Title: thiD – Phosphomethylpyrimidine kinase in Pseudomonas aeruginosa [Q9HX41]

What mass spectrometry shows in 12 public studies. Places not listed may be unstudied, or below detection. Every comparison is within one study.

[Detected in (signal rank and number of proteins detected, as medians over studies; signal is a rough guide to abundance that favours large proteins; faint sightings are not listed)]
- pellicle biofilm [rank 330 of 1800 (1 study)]
- cultured cells (Pseudomonas aeruginosa with Pseudomonas phage phiKZ) [rank 1200 of 3300 (1 study)]
- cultured cells [rank 1100 of 2800 (11 studies, middle half 860 to 1300)]
- intracellular in epithelial cells (Pseudomonas aeruginosa with Homo sapiens) [rank 1900 of 4200 (1 study)]

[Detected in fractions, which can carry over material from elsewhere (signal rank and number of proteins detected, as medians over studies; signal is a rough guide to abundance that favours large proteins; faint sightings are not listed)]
- cultured cells, extracellular vesicles [rank 490 of 1800 (1 study)]